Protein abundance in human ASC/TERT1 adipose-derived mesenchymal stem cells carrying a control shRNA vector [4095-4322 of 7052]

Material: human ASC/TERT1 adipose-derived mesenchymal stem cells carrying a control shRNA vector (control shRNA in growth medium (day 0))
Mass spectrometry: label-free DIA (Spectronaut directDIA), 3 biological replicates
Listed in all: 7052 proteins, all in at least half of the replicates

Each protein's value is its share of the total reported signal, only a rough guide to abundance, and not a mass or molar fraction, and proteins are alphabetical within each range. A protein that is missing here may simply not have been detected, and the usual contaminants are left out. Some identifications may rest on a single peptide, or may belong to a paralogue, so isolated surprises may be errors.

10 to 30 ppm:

| symbol | description |
| --- | --- |
| AASS | Alpha-aminoadipic semialdehyde synthase, mitochondrial |
| ABCB7 | Iron-sulfur clusters transporter ABCB7, mitochondrial |
| ACTMAP | Actin maturation protease |
| ADAM10 | Disintegrin and metalloproteinase domain-containing protein 10 |
| AFDN | Afadin |
| AFG2B | ATPase family gene 2 protein homolog B |
| AGFG2 | Arf-GAP domain and FG repeat-containing protein 2 |
| AGO1 | Protein argonaute-1 |
| AGO3 | Protein argonaute-3 |
| AGTRAP | Type-1 angiotensin II receptor-associated protein |
| AK6 | Adenylate kinase isoenzyme 6 |
| ANAPC7 | Anaphase-promoting complex subunit 7 |
| ANKRD50 | Ankyrin repeat domain-containing protein 50 |
| AP1S2 | AP-1 complex subunit sigma-2 |
| AP4E1 | AP-4 complex subunit epsilon-1 |
| AP4S1 | AP-4 complex subunit sigma-1 |
| APOO | MICOS complex subunit MIC26 |
| APOOL | MICOS complex subunit MIC27 |
| ARFIP2 | Arfaptin-2 |
| ARMCX3 | Armadillo repeat-containing X-linked protein 3 |
| ASB17 | Ankyrin repeat and SOCS box protein 17 |
| ATG9A | Autophagy-related protein 9A |
| ATP6AP1 | V-type proton ATPase subunit S1 |
| ATPAF2 | ATP synthase mitochondrial F1 complex assembly factor 2 |
| ATRAID | All-trans retinoic acid-induced differentiation factor |
| BAG5 | BAG family molecular chaperone regulator 5 |
| BCL7C | B-cell CLL/lymphoma 7 protein family member C |
| BIRC2 | Baculoviral IAP repeat-containing protein 2 |
| BMP2K | BMP-2-inducible protein kinase |
| C1orf122 | Uncharacterized protein C1orf122 |
| CAPN5 | Calpain-5 |
| CASK | Peripheral plasma membrane protein CASK |
| CBX1 | Chromobox protein homolog 1 |
| CD58 | Lymphocyte function-associated antigen 3 |
| CD68 | Macrosialin |
| CDC16 | Cell division cycle protein 16 homolog |
| CDC42EP1 | Cdc42 effector protein 1 |
| CDK11B | Cyclin-dependent kinase 11B |
| CDK9 | Cyclin-dependent kinase 9 |
| CDKN2C | Cyclin-dependent kinase 4 inhibitor C |
| CECR2 | Chromatin remodeling regulator CECR2 |
| CHMP6 | Charged multivesicular body protein 6 |
| CHURC1 | Protein Churchill |
| COMMD2 | COMM domain-containing protein 2 |
| COX20 | Cytochrome c oxidase assembly protein COX20, mitochondrial |
| CREG1 | Protein CREG1 |
| CSNK1D | Casein kinase I isoform delta |
| CWC15 | Spliceosome-associated protein CWC15 homolog |
| CYHR1 | Cysteine and histidine-rich protein 1 |
| CYTH3 | Cytohesin-3 |
| DCAF13 | DDB1- and CUL4-associated factor 13 |
| DCP1A | mRNA-decapping enzyme 1A |
| DCUN1D5 | DCN1-like protein 5 |
| DDX60 | Probable ATP-dependent RNA helicase DDX60 |
| DERL2 | Derlin-2 |
| DIP2C | Disco-interacting protein 2 homolog C |
| DNAJC17 | DnaJ homolog subfamily C member 17 |
| DPH6 | Diphthine--ammonia ligase |
| DPM3 | Dolichol-phosphate mannosyltransferase subunit 3 |
| E2F4 | Transcription factor E2F4 |
| E2F5 | Transcription factor E2F5 |
| ECHDC2 | Enoyl-CoA hydratase domain-containing protein 2, mitochondrial |
| EEF1AKMT1 | EEF1A lysine methyltransferase 1 |
| EEF1AKMT2 | EEF1A lysine methyltransferase 2 |
| ELP3 | Elongator complex protein 3 |
| EMC9 | ER membrane protein complex subunit 9 |
| EPHB4 | Ephrin type-B receptor 4 |
| ERRFI1 | ERBB receptor feedback inhibitor 1 |
| FAR1 | Fatty acyl-CoA reductase 1 |
| FBXL15 | F-box/LRR-repeat protein 15 |
| FLYWCH1 | FLYWCH-type zinc finger-containing protein 1 |
| FTSJ1 | tRNA (cytidine(32)/guanosine(34)-2'-O)-methyltransferase |
| FXN | Frataxin, mitochondrial |
| GALT | Galactose-1-phosphate uridylyltransferase |
| GET4 | Golgi to ER traffic protein 4 homolog |
| GNAI3 | Guanine nucleotide-binding protein G(i) subunit alpha-3 |
| GNG5 | Guanine nucleotide-binding protein G(I)/G(S)/G(O) subunit gamma-5 |
| GPN3 | GPN-loop GTPase 3 |
| GTF2A1 | Transcription initiation factor IIA subunit 1 |
| HABP2 | Factor VII-activating protease |
| HERC2 | E3 ubiquitin-protein ligase HERC2 |
| HIKESHI | Protein Hikeshi |
| IGF2 | Insulin-like growth factor 2 |
| IL6ST | Interleukin-6 receptor subunit beta |
| IRF2BP2 | Interferon regulatory factor 2-binding protein 2 |
| ITM2B | Integral membrane protein 2B |
| KRT7 | Keratin, type II cytoskeletal 7 |
| LARP7 | La-related protein 7 |
| LPCAT1 | Lysophosphatidylcholine acyltransferase 1 |
| LSM1 | U6 snRNA-associated Sm-like protein LSm1 |
| LY96 | Lymphocyte antigen 96 |
| LYRM4 | LYR motif-containing protein 4 |
| MAGED1 | Melanoma-associated antigen D1 |
| MAN2C1 | Alpha-mannosidase 2C1 |
| MAPKBP1 | Mitogen-activated protein kinase-binding protein 1 |
| MFN1 | Mitofusin-1 |
| MFN2 | Mitofusin-2 |
| MGLL | Monoglyceride lipase |
| MMAA | Methylmalonic aciduria type A protein, mitochondrial |
| MOSPD2 | Motile sperm domain-containing protein 2 |
| MRPL15 | Large ribosomal subunit protein uL15m |
| MRPS14 | Small ribosomal subunit protein uS14m |
| MRPS5 | Small ribosomal subunit protein uS5m |
| MRTFB | Myocardin-related transcription factor B |
| MSRB3 | Methionine-R-sulfoxide reductase B3 |
| MT1L | Metallothionein-1L |
| MTCH1 | Mitochondrial carrier homolog 1 |
| MTHFR | Methylenetetrahydrofolate reductase (NADPH) |
| MTMR9 | Myotubularin-related protein 9 |
| MTSS2 | Protein MTSS 2 |
| MZT2B | Mitotic-spindle organizing protein 2B |
| NAA20 | N-alpha-acetyltransferase 20 |
| NAA30 | N-alpha-acetyltransferase 30 |
| NADSYN1 | Glutamine-dependent NAD(+) synthetase |
| NAF1 | H/ACA ribonucleoprotein complex non-core subunit NAF1 |
| NAGS | N-acetylglutamate synthase, mitochondrial |
| NANP | N-acylneuraminate-9-phosphatase |
| NAP1L5 | Nucleosome assembly protein 1-like 5 |
| NDUFAF1 | Complex I intermediate-associated protein 30, mitochondrial |
| NEFM | Neurofilament medium polypeptide |
| NEK6 | Serine/threonine-protein kinase Nek6 |
| NOC3L | Nucleolar complex protein 3 homolog |
| NOMO1 | BOS complex subunit NOMO1 |
| NRP2 | Neuropilin-2 |
| NSMCE3 | Non-structural maintenance of chromosomes element 3 homolog |
| NUB1 | NEDD8 ultimate buster 1 |
| NUDT1 | Oxidized purine nucleoside triphosphate hydrolase |
| NUDT18 | 8-oxo-dGDP phosphatase NUDT18 |
| OARD1 | ADP-ribose glycohydrolase OARD1 |
| ORMDL1 | ORM1-like protein 1 |
| OSBPL5 | Oxysterol-binding protein-related protein 5 |
| OSTM1 | Osteopetrosis-associated transmembrane protein 1 |
| PAX6 | Paired box protein Pax-6 |
| PCID2 | PCI domain-containing protein 2 |
| PCM1 | Pericentriolar material 1 protein |
| PDS5A | Sister chromatid cohesion protein PDS5 homolog A |
| PEG10 | Retrotransposon-derived protein PEG10 |
| PHAF1 | Phagosome assembly factor 1 |
| PHC3 | Polyhomeotic-like protein 3 |
| PHF3 | PHD finger protein 3 |
| PIP5K1A | Phosphatidylinositol 4-phosphate 5-kinase type-1 alpha |
| PKD2 | Polycystin-2 |
| PLAUR | Urokinase plasminogen activator surface receptor |
| PLD1 | Phospholipase D1 |
| PLSCR3 | Phospholipid scramblase 3 |
| POLD1 | DNA polymerase delta catalytic subunit |
| PPP1R10 | Serine/threonine-protein phosphatase 1 regulatory subunit 10 |
| PPP2R2D | Serine/threonine-protein phosphatase 2A 55 kDa regulatory subunit B delta isoform |
| PPP2R5B | Serine/threonine-protein phosphatase 2A 56 kDa regulatory subunit beta isoform |
| PROCR | Endothelial protein C receptor |
| PRPF38B | Pre-mRNA-splicing factor 38B |
| PSMG2 | Proteasome assembly chaperone 2 |
| PTAR1 | Protein prenyltransferase alpha subunit repeat-containing protein 1 |
| PTGR3 | Prostaglandin reductase 3 |
| PTGS1 | Prostaglandin G/H synthase 1 |
| PTTG1IP | Pituitary tumor-transforming gene 1 protein-interacting protein |
| RAB3B | Ras-related protein Rab-3B |
| RAB4B | Ras-related protein Rab-4B |
| RABL2A/RABL2B | Rab-like protein 2A |
| RACGAP1 | Rac GTPase-activating protein 1 |
| RANGRF | Ran guanine nucleotide release factor |
| RASA3 | Ras GTPase-activating protein 3 |
| RBSN | Rabenosyn-5 |
| REEP3 | Receptor expression-enhancing protein 3 |
| RFC3 | Replication factor C subunit 3 |
| RHOB | Rho-related GTP-binding protein RhoB |
| RMND1 | Required for meiotic nuclear division protein 1 homolog |
| RNF123 | E3 ubiquitin-protein ligase RNF123 |
| RNF20 | E3 ubiquitin-protein ligase BRE1A |
| RNF7 | RING-box protein 2 |
| RPAIN | RPA-interacting protein |
| RPIA | Ribose-5-phosphate isomerase |
| RPRD1A | Regulation of nuclear pre-mRNA domain-containing protein 1A |
| RTN3 | Reticulon-3 |
| SARM1 | NAD(+) hydrolase SARM1 |
| SAT2 | Thialysine N-epsilon-acetyltransferase |
| SCO2 | Protein SCO2 homolog, mitochondrial |
| SCOC | Short coiled-coil protein |
| SCPEP1 | Retinoid-inducible serine carboxypeptidase |
| SDCBP2 | Syntenin-2 |
| SELENOO | Protein adenylyltransferase SelO, mitochondrial |
| SLC52A2 | Solute carrier family 52, riboflavin transporter, member 2 |
| SLC67A1 | Solute carrier family 67 member A1 |
| SMAP1 | Stromal membrane-associated protein 1 |
| SMG9 | Nonsense-mediated mRNA decay factor SMG9 |
| SPATA20 | Spermatogenesis-associated protein 20 |
| SPC24 | Kinetochore protein Spc24 |
| SRA1 | Steroid receptor RNA activator 1 |
| ST3GAL4 | CMP-N-acetylneuraminate-beta-galactosamide-alpha-2,3-sialyltransferase 4 |
| STARD10 | START domain-containing protein 10 |
| STARD7 | StAR-related lipid transfer protein 7, mitochondrial |
| SUPV3L1 | ATP-dependent RNA helicase SUPV3L1, mitochondrial |
| SVIL | Supervillin |
| TANC1 | Protein TANC1 |
| TAOK1 | Serine/threonine-protein kinase TAO1 |
| TBC1D24 | TBC1 domain family member 24 |
| TCF4 | Transcription factor 4 |
| THEMIS2 | Protein THEMIS2 |
| TMEM106B | Transmembrane protein 106B |
| TMEM50A | Transmembrane protein 50A |
| TMX4 | Thioredoxin-related transmembrane protein 4 |
| TNFAIP8L1 | Tumor necrosis factor alpha-induced protein 8-like protein 1 |
| TP53RK | EKC/KEOPS complex subunit TP53RK |
| TPPP3 | Tubulin polymerization-promoting protein family member 3 |
| TRAPPC10 | Trafficking protein particle complex subunit 10 |
| TRAPPC11 | Trafficking protein particle complex subunit 11 |
| TRAPPC13 | Trafficking protein particle complex subunit 13 |
| TRIM38 | E3 ubiquitin-protein ligase TRIM38 |
| TSEN15 | tRNA-splicing endonuclease subunit Sen15 |
| TSSC4 | U5 small nuclear ribonucleoprotein TSSC4 |
| TXNIP | Thioredoxin-interacting protein |
| UBR5 | E3 ubiquitin-protein ligase UBR5 |
| UEVLD | Ubiquitin-conjugating enzyme E2 variant 3 |
| UQCRQ | Cytochrome b-c1 complex subunit 8 |
| UTP3 | Something about silencing protein 10 |
| UTP6 | U3 small nucleolar RNA-associated protein 6 homolog |
| VKORC1L1 | Vitamin K epoxide reductase complex subunit 1-like protein 1 |
| VMA22 | Vacuolar ATPase assembly protein VMA22 |
| VPS39 | Vam6/Vps39-like protein |
| VWA8 | von Willebrand factor A domain-containing protein 8 |
| WDR46 | WD repeat-containing protein 46 |
| WDR91 | WD repeat-containing protein 91 |
| WWTR1 | WW domain-containing transcription regulator protein 1 |
| XPO5 | Exportin-5 |
| YTHDC1 | YTH domain-containing protein 1 |
| YTHDC2 | 3'-5' RNA helicase YTHDC2 |
| ZNF593 | Zinc finger protein 593 |
| ZWILCH | Protein zwilch homolog |